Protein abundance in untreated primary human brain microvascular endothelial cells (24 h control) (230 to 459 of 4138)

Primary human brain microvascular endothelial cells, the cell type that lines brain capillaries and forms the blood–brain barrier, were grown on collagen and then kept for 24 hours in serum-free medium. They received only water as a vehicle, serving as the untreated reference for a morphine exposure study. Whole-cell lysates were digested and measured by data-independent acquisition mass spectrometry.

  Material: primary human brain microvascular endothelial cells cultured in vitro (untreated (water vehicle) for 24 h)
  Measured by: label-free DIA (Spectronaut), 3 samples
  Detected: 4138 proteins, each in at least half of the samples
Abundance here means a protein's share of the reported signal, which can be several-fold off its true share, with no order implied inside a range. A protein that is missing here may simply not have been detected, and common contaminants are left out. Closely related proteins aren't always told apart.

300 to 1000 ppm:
Alanine--tRNA ligase, cytoplasmic (AARS1) [P49588]; Aconitate hydratase, mitochondrial (ACO2) [Q99798]; Adenylosuccinate synthetase isozyme 2 (ADSS2) [P30520]; Adenosylhomocysteinase (AHCY) [P23526]; A-kinase anchor protein 12 (AKAP12) [Q02952]; Aldo-keto reductase family 1 member B1 (AKR1B1) [P15121]; Aldehyde dehydrogenase, mitochondrial (ALDH2) [P05091]; Annexin A3 (ANXA3) [P12429]; Annexin A4 (ANXA4) [P09525]; AP-1 complex subunit beta-1 (AP1B1) [Q10567]; Adipocyte plasma membrane-associated protein (APMAP) [Q9HDC9]; Coatomer subunit delta (ARCN1) [P48444]; Actin-related protein 2/3 complex subunit 2 (ARPC2) [O15144]; Actin-related protein 2/3 complex subunit 4 (ARPC4) [P59998]; Bifunctional purine biosynthesis protein ATIC (ATIC) [P31939]; Sarcoplasmic/endoplasmic reticulum calcium ATPase 2 (ATP2A2) [P16615]; ATP synthase peripheral stalk subunit OSCP, mitochondrial (ATP5PO) [P48047]; Basigin (BSG) [P35613]; Multifunctional protein CAD (CAD) [P27708]; Caldesmon (CALD1) [Q05682]; Cullin-associated NEDD8-dissociated protein 1 (CAND1) [Q86VP6]; Calpain-1 catalytic subunit (CAPN1) [P07384].
Calpain small subunit 1 (CAPNS1) [P04632]; F-actin-capping protein subunit alpha-2 (CAPZA2) [P47755]; F-actin-capping protein subunit beta (CAPZB) [P47756]; T-complex protein 1 subunit epsilon (CCT5) [P48643]; T-complex protein 1 subunit eta (CCT7) [Q99832]; Chloride intracellular channel protein 4 (CLIC4) [Q9Y696]; Collagen alpha-1(XVIII) chain (COL18A1) [P39060]; Procollagen galactosyltransferase 1 (COLGALT1) [Q8NBJ5]; Coatomer subunit beta (COPB1) [P53618]; Coatomer subunit beta' (COPB2) [P35606]; Coatomer subunit gamma-1 (COPG1) [Q9Y678]; Coronin-1C (CORO1C) [Q9ULV4]; Cysteine-rich protein 2 (CRIP2) [P52943]; Citrate synthase, mitochondrial (CS) [O75390]; Exportin-2 (CSE1L) [P55060]; Catenin delta-1 (CTNND1) [O60716]; Cathepsin D (CTSD) [P07339]; Src substrate cortactin (CTTN) [Q14247]; NADH-cytochrome b5 reductase 3 (CYB5R3) [P00387]; Aspartate--tRNA ligase, cytoplasmic (DARS1) [P14868]; Drebrin (DBN1) [Q16643]; Dynactin subunit 2 (DCTN2) [Q13561].
DNA damage-binding protein 1 (DDB1) [Q16531]; ATP-dependent RNA helicase DDX1 (DDX1) [Q92499]; Probable ATP-dependent RNA helicase DDX17 (DDX17) [Q92841]; ATP-dependent RNA helicase DHX15 (DHX15) [O43143]; Dihydropyrimidinase-related protein 3 (DPYSL3) [Q14195]; Elongation factor 1-beta (EEF1B2) [P24534]; EH domain-containing protein 2 (EHD2) [Q9NZN4]; EH domain-containing protein 4 (EHD4) [Q9H223]; Eukaryotic translation initiation factor 2 subunit 1 (EIF2S1) [P05198]; Eukaryotic translation initiation factor 2 subunit 3 (EIF2S3) [P41091]; Eukaryotic translation initiation factor 3 subunit A (EIF3A) [Q14152]; Eukaryotic translation initiation factor 3 subunit B (EIF3B) [P55884]; Eukaryotic translation initiation factor 3 subunit C (EIF3C) [Q99613]; Eukaryotic translation initiation factor 4 gamma 1 (EIF4G1) [Q04637]; ELAV-like protein 1 (ELAVL1) [Q15717]; Endoplasmic reticulum resident protein 44 (ERP44) [Q9BS26]; Extended synaptotagmin-1 (ESYT1) [Q9BSJ8]; Electron transfer flavoprotein subunit beta (ETFB) [P38117]; Exocyst complex component 8 (EXOC8) [Q8IYI6]; Ezrin (EZR) [P15311]; Fatty acid-binding protein 5 (FABP5) [Q01469]; Phenylalanine--tRNA ligase beta subunit (FARSB) [Q9NSD9].
Farnesyl pyrophosphate synthase (FDPS) [P14324]; Fibronectin (FN1) [P02751]; Far upstream element-binding protein 1 (FUBP1) [Q96AE4]; RNA-binding protein FUS (FUS) [P35637]; Ras GTPase-activating protein-binding protein 1 (G3BP1) [Q13283]; Glycine--tRNA ligase (GARS1) [P41250]; Lactoylglutathione lyase (GLO1) [Q04760]; Glutamate dehydrogenase 1, mitochondrial (GLUD1) [P00367]; Guanine nucleotide-binding protein G(i) subunit alpha-2 (GNAI2) [P04899]; Guanine nucleotide-binding protein G(I)/G(S)/G(T) subunit beta-2 (GNB2) [P62879]; Aspartate aminotransferase, mitochondrial (GOT2) [P00505]; Glucose-6-phosphate isomerase (GPI) [P06744]; Glutathione peroxidase 1 (GPX1) [P07203]; Histone H1.2 (H1-2) [P16403]; Putative histone H2B type 2-C (H2BC20P/H2BC19P) [Q6DN03]; Trifunctional enzyme subunit beta, mitochondrial (HADHB) [P55084]; Histidine--tRNA ligase, cytoplasmic (HARS1) [P12081]; Hexokinase-1 (HK1) [P19367]; High mobility group protein B1 (HMGB1) [P09429]; Heterogeneous nuclear ribonucleoprotein A3 (HNRNPA3) [P51991]; Heterogeneous nuclear ribonucleoprotein D0 (HNRNPD) [Q14103]; Heterogeneous nuclear ribonucleoprotein D-like (HNRNPDL) [O14979].
Heterogeneous nuclear ribonucleoprotein L (HNRNPL) [P14866]; Heterogeneous nuclear ribonucleoprotein R (HNRNPR) [O43390]; Peroxisomal multifunctional enzyme type 2 (HSD17B4) [P51659]; Heat shock 70 kDa protein 4 (HSPA4) [P34932]; Heat shock protein 105 kDa (HSPH1) [Q92598]; Isoleucine--tRNA ligase, cytoplasmic (IARS1) [P41252]; Isocitrate dehydrogenase [NADP] cytoplasmic (IDH1) [O75874]; Isocitrate dehydrogenase [NADP], mitochondrial (IDH2) [P48735]; Interleukin enhancer-binding factor 2 (ILF2) [Q12905]; Inosine-5'-monophosphate dehydrogenase 2 (IMPDH2) [P12268]; Integrin alpha-2 (ITGA2) [P17301]; Importin subunit beta-1 (KPNB1) [Q14974]; Keratin, type I cytoskeletal 18 (KRT18) [P05783]; Laminin subunit beta-1 (LAMB1) [P07942]; Lysosome-associated membrane glycoprotein 1 (LAMP1) [P11279]; Cytosol aminopeptidase (LAP3) [P28838]; Leucine--tRNA ligase, cytoplasmic (LARS1) [Q9P2J5]; LIM and SH3 domain protein 1 (LASP1) [Q14847]; Vesicular integral-membrane protein VIP36 (LMAN2) [Q12907]; Lamin-B1 (LMNB1) [P20700]; Lamin-B2 (LMNB2) [Q03252]; Leucine-rich repeat-containing protein 59 (LRRC59) [Q96AG4].
Lanosterol synthase (LSS) [P48449]; Microtubule-actin cross-linking factor 1, isoforms 1/2/3/4/5 (MACF1) [Q9UPN3]; Microtubule-associated protein 1B (MAP1B) [P46821]; Mitogen-activated protein kinase kinase kinase kinase 4 (MAP4K4) [O95819]; Mitogen-activated protein kinase 3 (MAPK3) [P27361]; Myristoylated alanine-rich C-kinase substrate (MARCKS) [P29966]; Matrin-3 (MATR3) [P43243]; Malate dehydrogenase, cytoplasmic (MDH1) [P40925]; Nicotinamide phosphoribosyltransferase (NAMPT) [P43490]; Puromycin-sensitive aminopeptidase (NPEPPS) [P55786]; 5'-nucleotidase (NT5E) [P21589]; Parkinson disease protein 7 (PARK7) [Q99497]; Poly [ADP-ribose] polymerase 1 (PARP1) [P09874]; Proliferating cell nuclear antigen (PCNA) [P12004]; PDZ and LIM domain protein 1 (PDLIM1) [O00151]; PDZ and LIM domain protein 5 (PDLIM5) [Q96HC4]; Perilipin-3 (PLIN3) [O60664]; Procollagen-lysine,2-oxoglutarate 5-dioxygenase 1 (PLOD1) [Q02809]; Procollagen-lysine,2-oxoglutarate 5-dioxygenase 2 (PLOD2) [O00469]; Purine nucleoside phosphorylase (PNP) [P00491]; Serine/threonine-protein phosphatase PP1-alpha catalytic subunit (PPP1CA) [P62136]; Serine/threonine-protein phosphatase 2A catalytic subunit alpha isoform (PPP2CA) [P67775].
Serine/threonine-protein phosphatase 2A 65 kDa regulatory subunit A alpha isoform (PPP2R1A) [P30153]; Thioredoxin-dependent peroxide reductase, mitochondrial (PRDX3) [P30048]; Peroxiredoxin-4 (PRDX4) [Q13162]; Peroxiredoxin-5, mitochondrial (PRDX5) [P30044]; Glucosidase 2 subunit beta (PRKCSH) [P14314]; Protein arginine N-methyltransferase 1 (PRMT1) [Q99873]; Pre-mRNA-processing-splicing factor 8 (PRPF8) [Q6P2Q9]; Peroxiredoxin-like 2A (PRXL2A) [Q9BRX8]; Proteasome subunit alpha type-1 (PSMA1) [P25786]; Proteasome subunit alpha type-4 (PSMA4) [P25789]; Proteasome subunit alpha type-6 (PSMA6) [P60900]; Proteasome subunit alpha type-7 (PSMA7) [O14818]; Proteasome subunit beta type-1 (PSMB1) [P20618]; Proteasome subunit beta type-5 (PSMB5) [P28074]; Proteasome subunit beta type-6 (PSMB6) [P28072]; Proteasome subunit beta type-7 (PSMB7) [Q99436]; 26S proteasome regulatory subunit 4 (PSMC1) [P62191]; 26S proteasome regulatory subunit 7 (PSMC2) [P35998]; 26S proteasome regulatory subunit 6B (PSMC4) [P43686]; 26S proteasome non-ATPase regulatory subunit 1 (PSMD1) [Q99460]; 26S proteasome non-ATPase regulatory subunit 11 (PSMD11) [O00231]; 26S proteasome non-ATPase regulatory subunit 2 (PSMD2) [Q13200].
26S proteasome non-ATPase regulatory subunit 3 (PSMD3) [O43242]; Polypyrimidine tract-binding protein 1 (PTBP1) [P26599]; Prostaglandin E synthase 3 (PTGES3) [Q15185]; Glycogen phosphorylase, brain form (PYGB) [P11216]; Glutamine--tRNA ligase (QARS1) [P47897]; Ras-related protein Rab-35 (RAB35) [Q15286]; Ras-related protein Rab-7a (RAB7A) [P51149]; Ras-related protein Rap-1b (RAP1B) [P61224]; Arginine--tRNA ligase, cytoplasmic (RARS1) [P54136]; RNA-binding protein 14 (RBM14) [Q96PK6]; Rho-related GTP-binding protein RhoC (RHOC) [P08134]; Large ribosomal subunit protein uL5 (RPL11) [P62913]; Large ribosomal subunit protein uL13 (RPL13A) [P40429]; Large ribosomal subunit protein eL14 (RPL14) [P50914]; Large ribosomal subunit protein eL15 (RPL15) [P61313]; Large ribosomal subunit protein uL22 (RPL17) [P18621]; Large ribosomal subunit protein eL18 (RPL18) [Q07020]; Large ribosomal subunit protein eL20 (RPL18A) [Q02543]; Large ribosomal subunit protein eL22 (RPL22) [P35268]; Large ribosomal subunit protein uL14 (RPL23) [P62829]; Ribosomal protein uL24-like (RPL26L1) [Q9UNX3]; Large ribosomal subunit protein uL15 (RPL27A) [P46776].
Large ribosomal subunit protein uL3 (RPL3) [P39023]; Large ribosomal subunit protein eL31 (RPL31) [P62899]; Large ribosomal subunit protein eL36 (RPL36) [Q9Y3U8]; Large ribosomal subunit protein eL38 (RPL38) [P63173]; Large ribosomal subunit protein uL4 (RPL4) [P36578]; Large ribosomal subunit protein uL18 (RPL5) [P46777]; Large ribosomal subunit protein eL6 (RPL6) [Q02878]; Large ribosomal subunit protein uL2 (RPL8) [P62917]; Dolichyl-diphosphooligosaccharide--protein glycosyltransferase subunit 2 (RPN2) [P04844]; Small ribosomal subunit protein eS12 (RPS12) [P25398]; Small ribosomal subunit protein uS5 (RPS2) [P15880]; Small ribosomal subunit protein eS21 (RPS21) [P63220]; Ribosomal protein eS27-like (RPS27L) [Q71UM5]; Small ribosomal subunit protein eS28 (RPS28) [P62857]; Small ribosomal subunit protein eS7 (RPS7) [P62081]; Reticulon-4 (RTN4) [Q9NQC3]; RuvB-like 1 (RUVBL1) [Q9Y265]; RuvB-like 2 (RUVBL2) [Q9Y230]; Protein S100-A11 (S100A11) [P31949]; Serine--tRNA ligase, cytoplasmic (SARS1) [P49591]; Protein transport protein Sec23A (SEC23A) [Q15436]; Protein transport protein Sec31A (SEC31A) [O94979].
Protein SET (SET) [Q01105]; Splicing factor 3B subunit 3 (SF3B3) [Q15393]; Serine hydroxymethyltransferase, mitochondrial (SHMT2) [P34897]; Solute carrier family 25 member 3 (SLC25A3) [Q00325]; U5 small nuclear ribonucleoprotein 200 kDa helicase (SNRNP200) [O75643]; Serine/arginine-rich splicing factor 3 (SRSF3) [P84103]; Serine/arginine-rich splicing factor 6 (SRSF6) [Q13247]; Dolichyl-diphosphooligosaccharide--protein glycosyltransferase subunit STT3A (STT3A) [P46977]; Switch-associated protein 70 (SWAP70) [Q9UH65]; Threonine--tRNA ligase 1, cytoplasmic (TARS1) [P26639]; TBC1 domain family member 2B (TBC1D2B) [Q9UPU7]; Thyroid hormone receptor-associated protein 3 (THRAP3) [Q9Y2W1]; Lamina-associated polypeptide 2, isoforms beta/gamma (TMPO) [P42167]; Thymosin beta-10 (TMSB10) [P63313]; Transportin-1 (TNPO1) [Q92973]; Nucleoprotein TPR (TPR) [P12270]; Transcription intermediary factor 1-beta (TRIM28) [Q13263]; Tubulin-like protein alpha-4B (TUBA4B) [Q9H853]; Ubiquitin-conjugating enzyme E2 N (UBE2N) [P61088]; Ubiquitin carboxyl-terminal hydrolase isozyme L1 (UCHL1) [P09936]; UDP-glucose 6-dehydrogenase (UGDH) [O60701]; UDP-glucose:glycoprotein glucosyltransferase 1 (UGGT1) [Q9NYU2].
Cytochrome b-c1 complex subunit 1, mitochondrial (UQCRC1) [P31930]; Ubiquitin carboxyl-terminal hydrolase 5 (USP5) [P45974]; Valine--tRNA ligase (VARS1) [P26640]; Non-selective voltage-gated ion channel VDAC1 (VDAC1) [P21796]; Non-selective voltage-gated ion channel VDAC2 (VDAC2) [P45880]; Non-selective voltage-gated ion channel VDAC3 (VDAC3) [Q9Y277]; Xaa-Pro aminopeptidase 3 (XPNPEP3) [Q9NQH7]; Tyrosine--tRNA ligase, cytoplasmic (YARS1) [P54577]; 14-3-3 protein gamma (YWHAG) [P61981]; 14-3-3 protein theta (YWHAQ) [P27348].